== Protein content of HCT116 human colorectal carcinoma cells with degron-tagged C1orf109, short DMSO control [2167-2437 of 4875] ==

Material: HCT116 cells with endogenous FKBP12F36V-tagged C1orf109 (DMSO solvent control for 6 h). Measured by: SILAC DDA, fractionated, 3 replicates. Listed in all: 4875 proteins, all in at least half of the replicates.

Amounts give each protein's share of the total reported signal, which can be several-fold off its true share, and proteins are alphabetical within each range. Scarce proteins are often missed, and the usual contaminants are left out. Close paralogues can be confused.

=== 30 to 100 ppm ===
{"Gene name": "AATF", "Protein name": "Protein AATF"}
{"Gene name": "ABTB3", "Protein name": "Ankyrin repeat- and BTB/POZ domain-containing protein 3"}
{"Gene name": "ADPRS", "Protein name": "ADP-ribosylhydrolase ARH3"}
{"Gene name": "ADRM1", "Protein name": "Proteasomal ubiquitin receptor ADRM1"}
{"Gene name": "AGL", "Protein name": "Glycogen debranching enzyme"}
{"Gene name": "ANKRD17", "Protein name": "Ankyrin repeat domain-containing protein 17"}
{"Gene name": "AP2A2", "Protein name": "AP-2 complex subunit alpha-2"}
{"Gene name": "AP3M1", "Protein name": "AP-3 complex subunit mu-1"}
{"Gene name": "AQR", "Protein name": "RNA helicase aquarius"}
{"Gene name": "ARF5", "Protein name": "ADP-ribosylation factor 5"}
{"Gene name": "ARF6", "Protein name": "ADP-ribosylation factor 6"}
{"Gene name": "ARFGAP1", "Protein name": "ADP-ribosylation factor GTPase-activating protein 1"}
{"Gene name": "ARHGAP29", "Protein name": "Rho GTPase-activating protein 29"}
{"Gene name": "ARHGEF16", "Protein name": "Rho guanine nucleotide exchange factor 16"}
{"Gene name": "ARID1A", "Protein name": "AT-rich interactive domain-containing protein 1A"}
{"Gene name": "ARIH1", "Protein name": "E3 ubiquitin-protein ligase ARIH1"}
{"Gene name": "ARPC5L", "Protein name": "Actin-related protein 2/3 complex subunit 5-like protein"}
{"Gene name": "ARRB1", "Protein name": "Beta-arrestin-1"}
{"Gene name": "ASL", "Protein name": "Argininosuccinate lyase"}
{"Gene name": "ATOX1", "Protein name": "Copper transport protein ATOX1"}
{"Gene name": "ATP6AP1", "Protein name": "V-type proton ATPase subunit S1"}
{"Gene name": "ATP6V0D1", "Protein name": "V-type proton ATPase subunit d 1"}
{"Gene name": "ATXN10", "Protein name": "Ataxin-10"}
{"Gene name": "AUP1", "Protein name": "Lipid droplet-regulating VLDL assembly factor AUP1"}
{"Gene name": "BAX", "Protein name": "Apoptosis regulator BAX"}
{"Gene name": "BAZ2A", "Protein name": "Bromodomain adjacent to zinc finger domain protein 2A"}
{"Gene name": "BCAM", "Protein name": "Basal cell adhesion molecule"}
{"Gene name": "BPTF", "Protein name": "Nucleosome-remodeling factor subunit BPTF"}
{"Gene name": "BROX", "Protein name": "BRO1 domain-containing protein BROX"}
{"Gene name": "C8orf82", "Protein name": "UPF0598 protein C8orf82"}
{"Gene name": "CARMIL1", "Protein name": "F-actin-uncapping protein LRRC16A"}
{"Gene name": "CCND1", "Protein name": "G1/S-specific cyclin-D1"}
{"Gene name": "CD151", "Protein name": "CD151 antigen"}
{"Gene name": "CDC42BPB", "Protein name": "Serine/threonine-protein kinase MRCK beta"}
{"Gene name": "CDK5", "Protein name": "Cyclin-dependent kinase 5"}
{"Gene name": "CERS2", "Protein name": "Ceramide synthase 2"}
{"Gene name": "CHTF18", "Protein name": "Chromosome transmission fidelity protein 18 homolog"}
{"Gene name": "CLMN", "Protein name": "Calmin"}
{"Gene name": "CMSS1", "Protein name": "Protein CMSS1"}
{"Gene name": "CNPY3", "Protein name": "Protein canopy homolog 3"}
{"Gene name": "COASY", "Protein name": "Bifunctional coenzyme A synthase"}
{"Gene name": "COG2", "Protein name": "Conserved oligomeric Golgi complex subunit 2"}
{"Gene name": "COIL", "Protein name": "Coilin"}
{"Gene name": "CPS1", "Protein name": "Carbamoyl-phosphate synthase [ammonia], mitochondrial"}
{"Gene name": "CRACD", "Protein name": "Capping protein-inhibiting regulator of actin dynamics"}
{"Gene name": "CRIP2", "Protein name": "Cysteine-rich protein 2"}
{"Gene name": "CTDP1", "Protein name": "RNA polymerase II subunit A C-terminal domain phosphatase"}
{"Gene name": "CTR9", "Protein name": "RNA polymerase-associated protein CTR9 homolog"}
{"Gene name": "CUL3", "Protein name": "Cullin-3"}
{"Gene name": "DAD1", "Protein name": "Dolichyl-diphosphooligosaccharide--protein glycosyltransferase subunit DAD1"}
{"Gene name": "DCAF7", "Protein name": "DDB1- and CUL4-associated factor 7"}
{"Gene name": "DDX28", "Protein name": "Probable ATP-dependent RNA helicase DDX28"}
{"Gene name": "DDX31", "Protein name": "ATP-dependent DNA helicase DDX31"}
{"Gene name": "DDX41", "Protein name": "Probable ATP-dependent RNA helicase DDX41"}
{"Gene name": "DERL1", "Protein name": "Derlin-1"}
{"Gene name": "DHTKD1", "Protein name": "2-oxoadipate dehydrogenase complex component E1"}
{"Gene name": "DHX16", "Protein name": "Pre-mRNA-splicing factor ATP-dependent RNA helicase DHX16"}
{"Gene name": "DHX38", "Protein name": "Pre-mRNA-splicing factor ATP-dependent RNA helicase PRP16"}
{"Gene name": "DIDO1", "Protein name": "Death-inducer obliterator 1"}
{"Gene name": "DST", "Protein name": "Dystonin"}
{"Gene name": "EDC3", "Protein name": "Enhancer of mRNA-decapping protein 3"}
{"Gene name": "EHBP1L1", "Protein name": "EH domain-binding protein 1-like protein 1"}
{"Gene name": "EMC1", "Protein name": "ER membrane protein complex subunit 1"}
{"Gene name": "ENY2", "Protein name": "Transcription and mRNA export factor ENY2"}
{"Gene name": "ERAL1", "Protein name": "GTPase Era, mitochondrial"}
{"Gene name": "ERBIN", "Protein name": "Erbin"}
{"Gene name": "ESPN", "Protein name": "Espin"}
{"Gene name": "ETFDH", "Protein name": "Electron transfer flavoprotein-ubiquinone oxidoreductase, mitochondrial"}
{"Gene name": "EXOSC5", "Protein name": "Exosome complex component RRP46"}
{"Gene name": "EXOSC7", "Protein name": "Exosome complex component RRP42"}
{"Gene name": "FAHD1", "Protein name": "Oxaloacetate tautomerase FAHD1, mitochondrial"}
{"Gene name": "FAHD2A/FAHD2B", "Protein name": "Oxaloacetate tautomerase FAHD2A, mitochondrial"}
{"Gene name": "FAM114A2", "Protein name": "Protein FAM114A2"}
{"Gene name": "FAM136A", "Protein name": "Protein FAM136A"}
{"Gene name": "FAR1", "Protein name": "Fatty acyl-CoA reductase 1"}
{"Gene name": "FASTKD2", "Protein name": "FAST kinase domain-containing protein 2, mitochondrial"}
{"Gene name": "FLYWCH2", "Protein name": "FLYWCH family member 2"}
{"Gene name": "FNBP4", "Protein name": "Formin-binding protein 4"}
{"Gene name": "FTO", "Protein name": "Alpha-ketoglutarate-dependent dioxygenase FTO"}
{"Gene name": "GAK", "Protein name": "Cyclin-G-associated kinase"}
{"Gene name": "GAMT", "Protein name": "Guanidinoacetate N-methyltransferase"}
{"Gene name": "GATC", "Protein name": "Glutamyl-tRNA(Gln) amidotransferase subunit C, mitochondrial"}
{"Gene name": "GBA1", "Protein name": "Lysosomal acid glucosylceramidase"}
{"Gene name": "GBE1", "Protein name": "1,4-alpha-glucan-branching enzyme"}
{"Gene name": "GIGYF2", "Protein name": "GRB10-interacting GYF protein 2"}
{"Gene name": "GMPPB", "Protein name": "Mannose-1-phosphate guanylyltransferase catalytic subunit beta"}
{"Gene name": "GPX1", "Protein name": "Glutathione peroxidase 1"}
{"Gene name": "GTF3C2", "Protein name": "General transcription factor 3C polypeptide 2"}
{"Gene name": "HAGH", "Protein name": "Hydroxyacylglutathione hydrolase, mitochondrial"}
{"Gene name": "HAT1", "Protein name": "Histone acetyltransferase type B catalytic subunit"}
{"Gene name": "HBS1L", "Protein name": "HBS1-like protein"}
{"Gene name": "HDAC2", "Protein name": "Histone deacetylase 2"}
{"Gene name": "HDHD3", "Protein name": "Haloacid dehalogenase-like hydrolase domain-containing protein 3"}
{"Gene name": "HM13", "Protein name": "Signal peptide peptidase"}
{"Gene name": "HS1BP3", "Protein name": "HCLS1-binding protein 3"}
{"Gene name": "HTRA2", "Protein name": "Serine protease HTRA2, mitochondrial"}
{"Gene name": "IGBP1", "Protein name": "Immunoglobulin-binding protein 1"}
{"Gene name": "IKBIP", "Protein name": "Inhibitor of nuclear factor kappa-B kinase-interacting protein"}
{"Gene name": "IMP3", "Protein name": "U3 small nucleolar ribonucleoprotein protein IMP3"}
{"Gene name": "IMP4", "Protein name": "U3 small nucleolar ribonucleoprotein protein IMP4"}
{"Gene name": "IMPDH1", "Protein name": "Inosine-5'-monophosphate dehydrogenase 1"}
{"Gene name": "INF2", "Protein name": "Inverted formin-2"}
{"Gene name": "INTS5", "Protein name": "Integrator complex subunit 5"}
{"Gene name": "IVD", "Protein name": "Isovaleryl-CoA dehydrogenase, mitochondrial"}
{"Gene name": "IWS1", "Protein name": "Protein IWS1 homolog"}
{"Gene name": "KDM1A", "Protein name": "Lysine-specific histone demethylase 1A"}
{"Gene name": "KIF2A", "Protein name": "Kinesin-like protein KIF2A"}
{"Gene name": "KITLG", "Protein name": "Kit ligand"}
{"Gene name": "KPNA6", "Protein name": "Importin subunit alpha-7"}
{"Gene name": "L1CAM", "Protein name": "Neural cell adhesion molecule L1"}
{"Gene name": "L2HGDH", "Protein name": "L-2-hydroxyglutarate dehydrogenase, mitochondrial"}
{"Gene name": "LANCL1", "Protein name": "Glutathione S-transferase LANCL1"}
{"Gene name": "LEO1", "Protein name": "RNA polymerase-associated protein LEO1"}
{"Gene name": "LHPP", "Protein name": "Phospholysine phosphohistidine inorganic pyrophosphate phosphatase"}
{"Gene name": "LUZP1", "Protein name": "Leucine zipper protein 1"}
{"Gene name": "LYRM7", "Protein name": "Complex III assembly factor LYRM7"}
{"Gene name": "M6PR", "Protein name": "Cation-dependent mannose-6-phosphate receptor"}
{"Gene name": "MAGI1", "Protein name": "Membrane-associated guanylate kinase, WW and PDZ domain-containing protein 1"}
{"Gene name": "MAP2K3", "Protein name": "Dual specificity mitogen-activated protein kinase kinase 3"}
{"Gene name": "MAP7", "Protein name": "Ensconsin"}
{"Gene name": "MAPT", "Protein name": "Microtubule-associated protein tau"}
{"Gene name": "MARCKSL1", "Protein name": "MARCKS-related protein"}
{"Gene name": "MBOAT7", "Protein name": "Membrane-bound acylglycerophosphatidylinositol O-acyltransferase MBOAT7"}
{"Gene name": "MCAT", "Protein name": "Malonyl-CoA-acyl carrier protein transacylase, mitochondrial"}
{"Gene name": "MCTS1", "Protein name": "Malignant T-cell-amplified sequence 1"}
{"Gene name": "MCU", "Protein name": "Calcium uniporter protein, mitochondrial"}
{"Gene name": "MEAK7", "Protein name": "MTOR-associated protein MEAK7"}
{"Gene name": "MEMO1", "Protein name": "Protein MEMO1"}
{"Gene name": "METTL3", "Protein name": "N(6)-adenosine-methyltransferase catalytic subunit METTL3"}
{"Gene name": "MFF", "Protein name": "Mitochondrial fission factor"}
{"Gene name": "MIA2", "Protein name": "Melanoma inhibitory activity protein 2"}
{"Gene name": "MPRIP", "Protein name": "Myosin phosphatase Rho-interacting protein"}
{"Gene name": "MRPL14", "Protein name": "Large ribosomal subunit protein uL14m"}
{"Gene name": "MRPL23", "Protein name": "Large ribosomal subunit protein uL23m"}
{"Gene name": "MRPL24", "Protein name": "Large ribosomal subunit protein uL24m"}
{"Gene name": "MRPL28", "Protein name": "Large ribosomal subunit protein bL28m"}
{"Gene name": "MRPL3", "Protein name": "Large ribosomal subunit protein uL3m"}
{"Gene name": "MRPL34", "Protein name": "Large ribosomal subunit protein bL34m"}
{"Gene name": "MRPL49", "Protein name": "Large ribosomal subunit protein mL49"}
{"Gene name": "MRPS24", "Protein name": "Small ribosomal subunit protein uS3m"}
{"Gene name": "MTCH1", "Protein name": "Mitochondrial carrier homolog 1"}
{"Gene name": "MTUS1", "Protein name": "Microtubule-associated tumor suppressor 1"}
{"Gene name": "NAB2", "Protein name": "NGFI-A-binding protein 2"}
{"Gene name": "NCEH1", "Protein name": "Neutral cholesterol ester hydrolase 1"}
{"Gene name": "NDUFAB1", "Protein name": "Acyl carrier protein, mitochondrial"}
{"Gene name": "NDUFB3", "Protein name": "NADH dehydrogenase [ubiquinone] 1 beta subcomplex subunit 3"}
{"Gene name": "NDUFB7", "Protein name": "NADH dehydrogenase [ubiquinone] 1 beta subcomplex subunit 7"}
{"Gene name": "NHLRC2", "Protein name": "NHL repeat-containing protein 2"}
{"Gene name": "NIP7", "Protein name": "60S ribosome subunit biogenesis protein NIP7 homolog"}
{"Gene name": "NLE1", "Protein name": "Notchless protein homolog 1"}
{"Gene name": "NOL10", "Protein name": "Nucleolar protein 10"}
{"Gene name": "NT5DC1", "Protein name": "5'-nucleotidase domain-containing protein 1"}
{"Gene name": "NUDCD2", "Protein name": "NudC domain-containing protein 2"}
{"Gene name": "NUDT19", "Protein name": "Acyl-coenzyme A diphosphatase NUDT19"}
{"Gene name": "NUDT9", "Protein name": "ADP-ribose pyrophosphatase, mitochondrial"}
{"Gene name": "P3H1", "Protein name": "Prolyl 3-hydroxylase 1"}
{"Gene name": "PAF1", "Protein name": "RNA polymerase II-associated factor 1 homolog"}
{"Gene name": "PAFAH1B1", "Protein name": "Platelet-activating factor acetylhydrolase IB subunit beta"}
{"Gene name": "PALS2", "Protein name": "Protein PALS2"}
{"Gene name": "PAPOLA", "Protein name": "Poly(A) polymerase alpha"}
{"Gene name": "PARVA", "Protein name": "Alpha-parvin"}
{"Gene name": "PDCD4", "Protein name": "Programmed cell death protein 4"}
{"Gene name": "PEX14", "Protein name": "Peroxisomal membrane protein PEX14"}
{"Gene name": "PFN2", "Protein name": "Profilin"}
{"Gene name": "PHKG2", "Protein name": "Phosphorylase b kinase gamma catalytic chain, liver/testis isoform"}
{"Gene name": "PHPT1", "Protein name": "14 kDa phosphohistidine phosphatase"}
{"Gene name": "PIP4K2A", "Protein name": "Phosphatidylinositol 5-phosphate 4-kinase type-2 alpha"}
{"Gene name": "PLBD2", "Protein name": "Putative phospholipase B-like 2"}
{"Gene name": "PLD3", "Protein name": "5'-3' exonuclease PLD3"}
{"Gene name": "PML", "Protein name": "Protein PML"}
{"Gene name": "PNKP", "Protein name": "Bifunctional polynucleotide phosphatase/kinase"}
{"Gene name": "POLA1", "Protein name": "DNA polymerase alpha catalytic subunit"}
{"Gene name": "POLR1E", "Protein name": "DNA-directed RNA polymerase I subunit RPA49"}
{"Gene name": "PPFIA1", "Protein name": "Liprin-alpha-1"}
{"Gene name": "PPFIBP1", "Protein name": "Liprin-beta-1"}
{"Gene name": "PPIL1", "Protein name": "Peptidyl-prolyl cis-trans isomerase-like 1"}
{"Gene name": "PPP2R5E", "Protein name": "Serine/threonine-protein phosphatase 2A 56 kDa regulatory subunit epsilon isoform"}
{"Gene name": "PPT1", "Protein name": "Palmitoyl-protein thioesterase 1"}
{"Gene name": "PRKACA", "Protein name": "cAMP-dependent protein kinase catalytic subunit alpha"}
{"Gene name": "PTGR1", "Protein name": "Prostaglandin reductase 1"}
{"Gene name": "PTPA", "Protein name": "Serine/threonine-protein phosphatase 2A activator"}
{"Gene name": "PTPN23", "Protein name": "Tyrosine-protein phosphatase non-receptor type 23"}
{"Gene name": "PTPN6", "Protein name": "Tyrosine-protein phosphatase non-receptor type 6"}
{"Gene name": "PUM1", "Protein name": "Pumilio homolog 1"}
{"Gene name": "QDPR", "Protein name": "Dihydropteridine reductase"}
{"Gene name": "RAB35", "Protein name": "Ras-related protein Rab-35"}
{"Gene name": "RABGGTA", "Protein name": "Geranylgeranyl transferase type-2 subunit alpha"}
{"Gene name": "RAD21", "Protein name": "Double-strand-break repair protein rad21 homolog"}
{"Gene name": "RBM34", "Protein name": "RNA-binding protein 34"}
{"Gene name": "RBM6", "Protein name": "RNA-binding protein 6"}
{"Gene name": "RCN2", "Protein name": "Reticulocalbin-2"}
{"Gene name": "RECQL5", "Protein name": "ATP-dependent DNA helicase Q5"}
{"Gene name": "RFC5", "Protein name": "Replication factor C subunit 5"}
{"Gene name": "RING1", "Protein name": "E3 ubiquitin-protein ligase RING1"}
{"Gene name": "RLIG1", "Protein name": "RNA ligase 1"}
{"Gene name": "RNF213", "Protein name": "E3 ubiquitin-protein ligase RNF213"}
{"Gene name": "ROCK1", "Protein name": "Rho-associated protein kinase 1"}
{"Gene name": "RPAP3", "Protein name": "RNA polymerase II-associated protein 3"}
{"Gene name": "RPE", "Protein name": "Ribulose-phosphate 3-epimerase"}
{"Gene name": "RPL37A", "Protein name": "Large ribosomal subunit protein eL43"}
{"Gene name": "RSU1", "Protein name": "Ras suppressor protein 1"}
{"Gene name": "RTCA", "Protein name": "RNA 3'-terminal phosphate cyclase"}
{"Gene name": "S100A2", "Protein name": "Protein S100-A2"}
{"Gene name": "SCAMP2", "Protein name": "Secretory carrier-associated membrane protein 2"}
{"Gene name": "SCO2", "Protein name": "Protein SCO2 homolog, mitochondrial"}
{"Gene name": "SDF2L1", "Protein name": "Stromal cell-derived factor 2-like protein 1"}
{"Gene name": "SEC16A", "Protein name": "Protein transport protein Sec16A"}
{"Gene name": "SEPTIN10", "Protein name": "Septin-10"}
{"Gene name": "SF3B4", "Protein name": "Splicing factor 3B subunit 4"}
{"Gene name": "SF3B6", "Protein name": "Splicing factor 3B subunit 6"}
{"Gene name": "SH3GL1", "Protein name": "Endophilin-A2"}
{"Gene name": "SH3GLB1", "Protein name": "Endophilin-B1"}
{"Gene name": "SHMT1", "Protein name": "Serine hydroxymethyltransferase, cytosolic"}
{"Gene name": "SLC27A1", "Protein name": "Long-chain fatty acid transport protein 1"}
{"Gene name": "SMNDC1", "Protein name": "Survival of motor neuron-related-splicing factor 30"}
{"Gene name": "SNX1", "Protein name": "Sorting nexin-1"}
{"Gene name": "SNX9", "Protein name": "Sorting nexin-9"}
{"Gene name": "SPCS1", "Protein name": "Signal peptidase complex subunit 1"}
{"Gene name": "SPCS3", "Protein name": "Signal peptidase complex subunit 3"}
{"Gene name": "SPECC1L", "Protein name": "Cytospin-A"}
{"Gene name": "SPRED1", "Protein name": "Sprouty-related, EVH1 domain-containing protein 1"}
{"Gene name": "SRGAP2", "Protein name": "SLIT-ROBO Rho GTPase-activating protein 2"}
{"Gene name": "SRP72", "Protein name": "Signal recognition particle subunit SRP72"}
{"Gene name": "STAM2", "Protein name": "Signal transducing adapter molecule 2"}
{"Gene name": "STAT3", "Protein name": "Signal transducer and activator of transcription 3"}
{"Gene name": "STK10", "Protein name": "Serine/threonine-protein kinase 10"}
{"Gene name": "STX12", "Protein name": "Syntaxin-12"}
{"Gene name": "STX3", "Protein name": "Syntaxin-3"}
{"Gene name": "SURF4", "Protein name": "Surfeit locus protein 4"}
{"Gene name": "SYNGR2", "Protein name": "Synaptogyrin-2"}
{"Gene name": "TERF2IP", "Protein name": "Telomeric repeat-binding factor 2-interacting protein 1"}
{"Gene name": "TFB1M", "Protein name": "Dimethyladenosine transferase 1, mitochondrial"}
{"Gene name": "TFIP11", "Protein name": "Tuftelin-interacting protein 11"}
{"Gene name": "THOC6", "Protein name": "THO complex subunit 6"}
{"Gene name": "TIMELESS", "Protein name": "Protein timeless homolog"}
{"Gene name": "TIMM8B", "Protein name": "Mitochondrial import inner membrane translocase subunit Tim8 B"}
{"Gene name": "TIMM9", "Protein name": "Mitochondrial import inner membrane translocase subunit Tim9"}
{"Gene name": "TIPRL", "Protein name": "TIP41-like protein"}
{"Gene name": "TJP2", "Protein name": "Tight junction protein 2"}
{"Gene name": "TMED4", "Protein name": "Transmembrane emp24 domain-containing protein 4"}
{"Gene name": "TMEM256", "Protein name": "Transmembrane protein 256"}
{"Gene name": "TMEM41B", "Protein name": "Transmembrane protein 41B"}
{"Gene name": "TOMM7", "Protein name": "Mitochondrial import receptor subunit TOM7 homolog"}
{"Gene name": "TOP2A", "Protein name": "DNA topoisomerase 2-alpha"}
{"Gene name": "TOR1B", "Protein name": "Torsin-1B"}
{"Gene name": "TRIM4", "Protein name": "E3 ubiquitin-protein ligase TRIM4"}
{"Gene name": "TRIR", "Protein name": "Telomerase RNA component interacting RNase"}
{"Gene name": "TRMT1L", "Protein name": "tRNA (guanine(27)-N(2))-dimethyltransferase"}
{"Gene name": "TRPM4", "Protein name": "Transient receptor potential cation channel subfamily M member 4"}
{"Gene name": "TSPO", "Protein name": "Translocator protein"}
{"Gene name": "TTC19", "Protein name": "Tetratricopeptide repeat protein 19, mitochondrial"}
{"Gene name": "TTC4", "Protein name": "Tetratricopeptide repeat protein 4"}
{"Gene name": "UBA5", "Protein name": "Ubiquitin-like modifier-activating enzyme 5"}
{"Gene name": "UBE3C", "Protein name": "Ubiquitin-protein ligase E3C"}
{"Gene name": "UBFD1", "Protein name": "Ubiquitin domain-containing protein UBFD1"}
{"Gene name": "UBQLN4", "Protein name": "Ubiquilin-4"}
{"Gene name": "UCHL3", "Protein name": "Ubiquitin carboxyl-terminal hydrolase isozyme L3"}
{"Gene name": "USP11", "Protein name": "Ubiquitin carboxyl-terminal hydrolase 11"}
{"Gene name": "USP15", "Protein name": "Ubiquitin carboxyl-terminal hydrolase 15"}
{"Gene name": "UTP25", "Protein name": "U3 small nucleolar RNA-associated protein 25 homolog"}
{"Gene name": "UTP6", "Protein name": "U3 small nucleolar RNA-associated protein 6 homolog"}
{"Gene name": "VAMP3", "Protein name": "Vesicle-associated membrane protein 3"}
{"Gene name": "VCPIP1", "Protein name": "Deubiquitinating protein VCPIP1"}
{"Gene name": "WASF2", "Protein name": "Actin-binding protein WASF2"}
{"Gene name": "XPNPEP3", "Protein name": "Xaa-Pro aminopeptidase 3"}
{"Gene name": "XRCC4", "Protein name": "DNA repair protein XRCC4"}
{"Gene name": "YAP1", "Protein name": "Transcriptional coactivator YAP1"}
{"Gene name": "YRDC", "Protein name": "Threonylcarbamoyl-AMP synthase"}
{"Gene name": "ZC3HAV1", "Protein name": "Zinc finger CCCH-type antiviral protein 1"}
{"Gene name": "ZNF326", "Protein name": "DBIRD complex subunit ZNF326"}
{"Gene name": "ZRANB2", "Protein name": "Zinc finger Ran-binding domain-containing protein 2"}